# Homo sapiens IGF2BP3 Insulin-like growth factor 2 mRNA-binding protein 3 [O00425] (entries 1 to 287 of 863)

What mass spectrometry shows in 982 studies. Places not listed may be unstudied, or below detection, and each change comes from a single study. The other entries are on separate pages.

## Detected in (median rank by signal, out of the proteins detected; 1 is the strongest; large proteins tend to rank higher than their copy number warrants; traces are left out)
  2-cell embryo; #90 of 6100 (1 study)
  germinal vesicle oocytes; #95 of 6000 (1 study)
  stem cell-derived cerebral organoids; #110 of 5600 (1 study)
  NCI-H929 cells; #140 of 8500 (1 study)
  Panc 10.05 cells; #170 of 5500 (1 study)
  Hep3B2.1-7 cells; #190 of 6600 (1 study)
  blastocyst; #180 of 5800 (1 study)
  NCI-H1568 cells; #210 of 7200 (1 study)
  KMS-34 cells; #170 of 4700 (1 study)
  MD55A3 cells; #220 of 7700 (1 study)
  iPSC-derived cardiac cells; #210 of 6800 (1 study)
  oocytes; #110 of 1900 (1 study)
  T2 cells; #180 of 4700 (1 study)
  OCI-Ly1 cells; #260 of 7900 (1 study)
  DAOY cells; #230 of 5900 (2 studies, 180 to 280)
  embryonic stem cells; #260 of 7100 (6 studies, 75 to 370)
  iPSC-derived neural cells; #280 of 8300 (1 study)
  iPSC-derived neuronal cells; #290 of 7600 (1 study)
  iPS cells; #200 of 3400 (5 studies, 150 to 560)
  induced pluripotent stem cells; #300 of 7000 (20 studies, middle half 270 to 580)
  H9 embryonic stem cells; #240 of 4600 (1 study)
  aortic smooth muscle cells; #260 of 5300 (1 study)
  SW1990 cells; #300 of 7000 (1 study)
  fibroblasts (Homo sapiens with Human betaherpesvirus 5); #310 of 6900 (1 study)
  trophectoderm-like cells; #340 of 8600 (1 study)
  neural stem cell spheroids; #190 of 2600 (1 study)
  SU.86.86 cells; #340 of 7900 (1 study)
  HK-2 cells (Homo sapiens with Severe acute respiratory syndrome coronavirus 2); #260 of 4300 (1 study)
  embryoid bodies; #340 of 7200 (1 study)
  low-grade serous ovarian carcinoma cell lines; #300 of 5500 (1 study)
  NIH:OVCAR-3 cells; #280 of 4900 (1 study)
  iPSC-derived cardiomyocyte differentiation culture; #270 of 4400 (1 study)
  HFFF2 cells; #330 of 6700 (1 study)
  pluripotent stem cells; #310 of 5600 (1 study)
  HaCaT cells (Homo sapiens with Human alphaherpesvirus 1); #320 of 5800 (1 study)
  SK-N-SH cells (Homo sapiens with Severe acute respiratory syndrome coronavirus 2); #290 of 4600 (1 study)
  RD cells (Homo sapiens with Enterovirus A71); #220 of 2600 (1 study)
  cancer cell lines; #370 of 6900 (2 studies, 330 to 410)
  K029A cells; #360 of 6600 (1 study)
  iPSC-derived myoblasts; #340 of 5700 (1 study)
  VL-17A cells; #350 of 6100 (1 study)
  brainstem organoids; #260 of 3000 (1 study)
  hESC-derived organoids; #400 of 7200 (1 study)
  NT2-D1 cells; #330 of 4800 (1 study)
  MEL202 R625G-DEG cells; #430 of 7900 (1 study)
  ABC-1 cells; #280 of 3300 (1 study)
  RC-K8 cells; #430 of 7800 (1 study)
  cerebral organoids; #360 of 5400 (9 studies, middle half 320 to 580)
  ovarian clear cell carcinoma cells; #380 of 6100 (1 study)
  WM239A cells; #430 of 7200 (1 study)
  HFFF-TERT fibroblasts; #420 of 6900 (2 studies, 290 to 550)
  WI-38 cells; #260 of 2500 (1 study)
  HFFF-TERT fibroblasts (Homo sapiens with Vaccinia virus); #420 of 6900 (2 studies, 300 to 550)
  HFFF-TERT fibroblasts (Homo sapiens with Human betaherpesvirus 5); #440 of 7000 (2 studies, 430 to 440)
  neural progenitor cells; #400 of 5700 (5 studies, 120 to 730)
  HFFF2 cells (Homo sapiens with Human betaherpesvirus 5); #430 of 6800 (1 study)
  IGROV1 cells; #380 of 5200 (1 study)
  iPSC-derived dopaminergic neurons; #500 of 8800 (1 study)
  trophoblast stem cells; #360 of 4400 (1 study)
  KYSE-270 cells; #500 of 8300 (1 study)
  iPSC-derived neurons; #460 of 6800 (6 studies, 120 to 620)
  kidney organoids; #350 of 3800 (2 studies, 290 to 400)
  pancreatic cancer cells; #440 of 6300 (3 studies, 290 to 1500)
  HepAD38 cells; #370 of 4400 (1 study)
  SNU-423 cells; #460 of 6600 (1 study)
  astrocytes (Homo sapiens with Human immunodeficiency virus 1 with Severe acute respiratory syndrome coronavirus 2); #430 of 5600 (1 study)
  HD-MB03 cells; #380 of 4300 (2 studies, 270 to 490)
  lentoid bodies; #540 of 8700 (1 study)
  HEK293T cells (Homo sapiens with Severe acute respiratory syndrome coronavirus 2); #420 of 5200 (1 study)
  PSN1 cells; #560 of 8900 (1 study)
  cholangiocytes; #510 of 7500 (1 study)
  iPSC-derived astrocytes (Homo sapiens with JC polyomavirus); #530 of 7600 (1 study)
  NUGC cells; #290 of 2200 (1 study)
  Caco-2 cells (Homo sapiens with Severe acute respiratory syndrome coronavirus 2); #430 of 5100 (4 studies, 200 to 530)
  dermal microvascular endothelial cells; #500 of 6700 (2 studies, 290 to 710)
  neural stem cells; #560 of 8400 (2 studies, 350 to 780)
  astrocytes (Homo sapiens with Severe acute respiratory syndrome coronavirus 2); #460 of 5600 (1 study)
  JJN-3 cells; #560 of 8400 (1 study)
  iPSC-derived endothelial cells; #500 of 6700 (1 study)
  pancreatic duct-like organoids; #440 of 5200 (2 studies, 220 to 670)
  endothelial cells; #410 of 4300 (1 study)
  iPSC-derived podocytes; #370 of 3400 (1 study)
  Flp-In T-REx 293 cells; #600 of 8300 (1 study)
  fibroblasts (Homo sapiens with human cytomegalovirus); #540 of 6600 (1 study)
  retinal pigment epithelium; #560 of 7100 (1 study)
  MIA PaCa-2 cells; #470 of 5000 (12 studies, middle half 360 to 660)
  Calu-3 cells (Homo sapiens with Severe acute respiratory syndrome coronavirus 2); #580 of 7400 (4 studies, 210 to 680)
  OECM-1 cells; #550 of 6700 (1 study)
  HUVEC; #520 of 6000 (7 studies, 200 to 710)
  A2780 cells; #530 of 6100 (4 studies, 330 to 1500)
  SUIT-2.028 cells; #280 of 1700 (1 study)
  gastric cancer cell lines; #580 of 7500 (1 study)
  pluripotent stem cell-derived neurons; #430 of 4100 (1 study)
  cytotrophoblast progenitor cells; #370 of 2900 (1 study)
  Panc-1 cells; #520 of 5600 (8 studies, middle half 410 to 630)
  diffuse intrinsic pontine glioma cells; #360 of 2600 (1 study)
  brain endothelial cells; #640 of 8500 (1 study)
  CHLA-266 cells; #370 of 2700 (1 study)
  U1 cells (Homo sapiens with Human immunodeficiency virus 1); #570 of 6400 (1 study)
  telencephalic organoids; #550 of 5900 (1 study)
  TIG-3 cells; #590 of 6700 (1 study)
  kidney endothelial cells; #660 of 8500 (1 study)
  EA.hy926 cells; #640 of 7900 (2 studies, 470 to 820)
  H4 cells; #520 of 5100 (1 study)
  skeletal muscle organoids; #220 of 920 (1 study)
  Calu-3 cells; #630 of 7400 (2 studies, 590 to 680)
  iPSC-derived midbrain progenitor cells; #610 of 6700 (1 study)
  MelJuSo cells; #530 of 5000 (2 studies, 320 to 740)
  Huh-7 Lunet cells; #390 of 2700 (1 study)
  naive pluripotent stem cells; #490 of 4300 (1 study)
  Huh7 cells (Homo sapiens with MERS coronavirus); #630 of 6900 (1 study)
  iPSC-derived cardiomyocytes; #520 of 4600 (8 studies, middle half 450 to 550)
  RPMI-8226 cells; #530 of 4900 (3 studies, 380 to 1200)
  brain microvascular endothelial cells; #540 of 4900 (5 studies, 530 to 610)
  mesangial cells; #640 of 6800 (1 study)
  SK-N-SH cells (Homo sapiens with West Nile virus); #440 of 3200 (1 study)
  OVSAHO cells; #550 of 5000 (1 study)
  pancreatic β-like cell spheroids; #380 of 2400 (1 study)
  SH-SY5Y cells; #660 of 7100 (15 studies, middle half 460 to 950)
  MKN cells; #380 of 2200 (1 study)
  SK-N-SH cells (Homo sapiens with Japanese encephalitis virus); #450 of 3200 (1 study)
  blood outgrowth endothelial cells; #730 of 8300 (1 study)
  Caco-2 cells; #560 of 4900 (6 studies, 430 to 1900)
  iPSC-derived retinal pigment epithelium; #690 of 7600 (1 study)
  iPSC-derived cardioids; #540 of 4600 (1 study)
  ChiPS4 cells; #500 of 3900 (1 study)
  HEK293 Flp-In cells; #760 of 8400 (1 study)
  1411H cells; #380 of 2100 (1 study)
  induced neurons; #630 of 5900 (5 studies, 480 to 890)
  JeKo-1 cells; #620 of 5500 (1 study)
  RERF-LC-KJ cells; #470 of 3300 (1 study)
  endothelial colony forming cells; #760 of 8300 (1 study)
  coronary artery endothelial cells; #530 of 3900 (4 studies, 340 to 810)
  BeWo b30 cells; #530 of 4000 (1 study)
  NALM-6 cells; #760 of 8100 (1 study)
  lung endothelial cells; #780 of 8500 (1 study)
  neurons; #640 of 5800 (1 study)
  NCI-H838 cells; #480 of 3100 (1 study)
  CHP-212 cells; #380 of 1900 (1 study)
  Ewing sarcoma xenograft tumors (Homo sapiens with Mus musculus); #650 of 5600 (1 study)
  NT2 cells; #680 of 6100 (2 studies, 560 to 800)
  iPSC-derived cortical neurons; #640 of 5500 (2 studies, 330 to 950)
  HCCLM3 cells; #670 of 5800 (1 study)
  NUGC-4 cells; #420 of 2300 (1 study)
  SK-N-SH cells; #510 of 3300 (1 study)
  SK-N-BE(2) cells; #720 of 6600 (2 studies, 690 to 740)
  PL45 cells; #440 of 2500 (1 study)
  GAMG cells; #740 of 7000 (2 studies, 690 to 790)
  OVCAR-3 cells; #760 of 7300 (3 studies, 450 to 780)
  fibroblasts (Homo sapiens with Murine respirovirus); #760 of 7300 (1 study)
  COR-L24 cells; #830 of 8500 (1 study)
  cultured cancer cells; #820 of 8300 (1 study)
  CHME3 cells; #550 of 3800 (1 study)
  LM2 cells; #780 of 7400 (1 study)
  DKFZ-BT40 cells; #680 of 5600 (1 study)
  HAP1 cells; #760 of 7000 (12 studies, middle half 710 to 1100)
  double-positive cells; #690 of 5800 (1 study)
  myospheres; #450 of 2500 (1 study)
  cardiac organoids; #660 of 5200 (2 studies, 390 to 930)
  D283 Med cells; #890 of 9600 (1 study)
  H1299 cells; #780 of 7300 (3 studies, 660 to 1600)
  ventricular zone; #470 of 2600 (1 study)
  internal thoracic artery endothelial cells; #510 of 3000 (1 study)
  1321N1 cells; #960 of 11000 (1 study)
  iPSC-derived astrocytes; #760 of 6800 (3 studies, 560 to 840)
  N/TERT-1 keratinocytes; #780 of 6900 (1 study)
  glioblastoma cells; #750 of 6400 (5 studies, 610 to 3200)
  HMy2.C1R cells; #840 of 7700 (1 study)
  SK-MEL-28 cells; #800 of 7000 (2 studies, 610 to 1000)
  LP-1 cells; #870 of 8100 (1 study)
  BJ-5ta cells; #770 of 6400 (1 study)
  U-87 MG cells; #830 of 7400 (3 studies, 380 to 910)
  MRC-5 cells (Homo sapiens with Simian adenovirus Y25 with Severe acute respiratory syndrome coronavirus 2); #750 of 5900 (1 study)
  SCC61 cells; #560 of 3300 (1 study)
  ES-2 cells; #680 of 4800 (1 study)
  OCI-AML3 cells; #640 of 4300 (3 studies, 410 to 1500)
  LS180 cells; #1000 of 11000 (1 study)
  SET-2 cells; #760 of 5900 (1 study)
  HMC3 cells; #890 of 8200 (1 study)
  SQ20B cells; #560 of 3200 (1 study)
  IMR-90 cells; #850 of 7500 (1 study)
  HepG2 cells; #760 of 5800 (21 studies, middle half 540 to 950)
  A549-hACE2 cells (Homo sapiens with Severe acute respiratory syndrome coronavirus 2); #810 of 6700 (1 study)
  K562 cells; #760 of 5900 (24 studies, middle half 540 to 940)
  cancer-associated fibroblasts; #820 of 6700 (2 studies, 740 to 890)
  NCI-H1650 cells; #580 of 3300 (1 study)
  KURAMOCHI cells; #710 of 5100 (1 study)
  midbrain organoids; #660 of 4400 (2 studies, 410 to 920)
  Huh7 cells; #840 of 6900 (13 studies, middle half 620 to 1100)
  A549 cells (Homo sapiens with Simian adenovirus Y25 with Severe acute respiratory syndrome coronavirus 2); #810 of 6400 (1 study)
  A549-hACE2 cells; #830 of 6700 (1 study)
  Flp-In 293 cells; #880 of 7700 (1 study)
  RD cells; #890 of 7700 (2 studies, 690 to 1100)
  HL-60 cells; #740 of 5400 (5 studies, 440 to 2100)
  2102Ep cells; #570 of 3200 (1 study)
  SaOS-2 cells; #750 of 5400 (2 studies, 480 to 1000)
  NCI-H660 cells; #990 of 9500 (1 study)
  brain organoids (Homo sapiens with Oropouche virus); #750 of 5200 (1 study)
  AsPC-1 cells; #650 of 4000 (3 studies, 400 to 750)
  cortical organoids; #720 of 4800 (5 studies, 200 to 1800)
  induced hepatocytes; #800 of 5900 (1 study)
  A431 cells; #820 of 6200 (4 studies, 380 to 2100)
  proximal tubular epithelial cells; #840 of 6400 (1 study)
  ACH-3P cells; #540 of 2600 (1 study)
  cardiac endothelial cells; #970 of 8400 (1 study)
  SU-DIPGXIII cells; #540 of 2600 (1 study)
  U937 cells; #780 of 5400 (6 studies, 580 to 1300)
  LNCaP-abl cells; #460 of 1900 (1 study)
  iPSC-derived macrophages; #720 of 4500 (4 studies, 340 to 1000)
  Huh7 cells (Homo sapiens with SARS coronavirus); #860 of 6500 (1 study)
  aortic endothelial cells; #850 of 6100 (2 studies, 720 to 970)
  microglia; #920 of 7200 (1 study)
  BLM cells; #950 of 7700 (1 study)
  MDA-MB-468 cells; #810 of 5600 (5 studies, 620 to 2000)
  iPSC-derived skeletal muscle cells; #370 of 1200 (1 study)
  Kasumi-1 cells; #730 of 4500 (3 studies, 400 to 820)
  stem cell-derived cardiomyocyte aggregates; #680 of 4000 (1 study)
  MRC-5 cells; #640 of 3500 (3 studies, 340 to 800)
  NB4 cells; #760 of 4900 (2 studies, 680 to 840)
  KM12L4a cells; #820 of 5600 (1 study)
  pericytes; #890 of 6500 (1 study)
  SEM cells; #1000 of 8100 (1 study)
  JSQ-3 cells; #640 of 3300 (1 study)
  OE19 cells; #630 of 3200 (1 study)
  T-REx-293 cells; #940 of 7100 (2 studies, 930 to 950)
  BE(2)-C cells; #820 of 5400 (2 studies, 720 to 920)
  SK-HEP-1 cells; #670 of 3600 (1 study)
  fibroblasts; #940 of 7000 (4 studies, 260 to 2400)
  TEX cells; #920 of 6800 (1 study)
  umbilical vein endothelial cells; #720 of 4100 (6 studies, 620 to 1300)
  liver endothelial cells; #1000 of 8400 (1 study)
  HPAF-II cells; #700 of 3800 (2 studies, 620 to 780)
  HEK293T cells; #790 of 4900 (47 studies, middle half 570 to 1200)
  OPM-2 cells; #1000 of 8100 (1 study)
  A-498 cells; #840 of 5300 (2 studies, 340 to 1300)
  SK-N-BE(2) cells (Homo sapiens with Human alphaherpesvirus 3); #860 of 5600 (1 study)
  HEK293 cells; #860 of 5500 (51 studies, middle half 580 to 1200)
  HCT116 cells; #820 of 5100 (32 studies, middle half 590 to 1300)
  CFPAC-1 cells; #540 of 2200 (2 studies, 520 to 560)
  lung microvascular endothelial cells; #780 of 4600 (1 study)
  stem cell-derived islets; #800 of 4700 (1 study)
  osteosarcoma cells; #990 of 7100 (1 study)
  RPE1 cells; #730 of 3800 (4 studies, 650 to 1200)
  AC16 cells (Homo sapiens with Severe acute respiratory syndrome coronavirus 2); #780 of 4400 (1 study)
  Huh7 cells (Homo sapiens with Severe acute respiratory syndrome coronavirus 2); #910 of 5900 (2 studies, 200 to 1600)
  skeletal muscle myotubes; #690 of 3400 (2 studies, 490 to 890)
  Expi293F cells; #690 of 3400 (1 study)
  MEG-01 cells; #1000 of 7300 (2 studies, 820 to 1200)
  OCI-AML5 cells; #910 of 5900 (1 study)
  placental villi (Homo sapiens with Zika virus); #680 of 3200 (1 study)
  HT-29 cells; #1000 of 7100 (6 studies, 470 to 2000)
  cardiac microtissue; #690 of 3300 (1 study)
  renal proximal tubular epithelial cells; #1000 of 7500 (1 study)
  choroid plexus organoids; #960 of 6300 (1 study)
  RH36 cells; #790 of 4300 (1 study)
  renal proximal tubular epithelial cells (Homo sapiens with BK polyomavirus); #1100 of 7500 (1 study)
  pancreatic cancer cell lines; #730 of 3500 (1 study)
  PeTa cells; #740 of 3700 (1 study)
  MDA-MB-231-LM2 cells; #920 of 5600 (1 study)
  pericytes (Homo sapiens with Severe acute respiratory syndrome coronavirus 2); #990 of 6500 (1 study)
  LUHMES cells; #850 of 4700 (2 studies, 820 to 870)
  cortical plate; #630 of 2600 (1 study)
  SNU-475 cells; #400 of 1000 (1 study)
  placental villi; #710 of 3200 (1 study)
  OE33 cells; #840 of 4600 (2 studies, 640 to 1000)
  HPNE cells; #880 of 4900 (1 study)
  placenta barrier model; #1100 of 7000 (1 study)
  PLB-985 cells; #970 of 5900 (1 study)
  HEL92.1.7 cells; #960 of 5800 (1 study)
  MKN45 cells; #620 of 2400 (1 study)
  SCC13 cells; #830 of 4400 (1 study)
  UPMD2 cells; #710 of 3200 (1 study)
  SK-N-BE(2)-C cells; #870 of 4700 (1 study)
  WaGa cells (Homo sapiens with Merkel cell polyomavirus); #820 of 4200 (1 study)
  NCI-H2030 cells; #960 of 5600 (2 studies, 660 to 1300)
  pericytes (Homo sapiens with Human immunodeficiency virus 1 with Severe acute respiratory syndrome coronavirus 2); #1000 of 6500 (1 study)
  A375 cells; #960 of 5600 (16 studies, middle half 760 to 1100)
  SW1710 cells; #650 of 2500 (1 study)
  GSC456 glioblastoma stem cells; #1100 of 7000 (1 study)
  breast cell lines; #630 of 2300 (1 study)
  MAST109 cells; #1200 of 8700 (1 study)
  limbal epithelial stem cells; #840 of 4100 (1 study)
  hTERT RPE-1 cells; #1100 of 7100 (3 studies, 800 to 1100)
  HBEC3-KT cells; #890 of 4600 (1 study)
  Mast97 cells; #1200 of 8700 (1 study)
  foreskin fibroblasts; #720 of 3000 (3 studies, 660 to 1200)
  HGEK-16 gingival keratinocytes (Homo sapiens with Aggregatibacter actinomycetemcomitans); #760 of 3300 (1 study)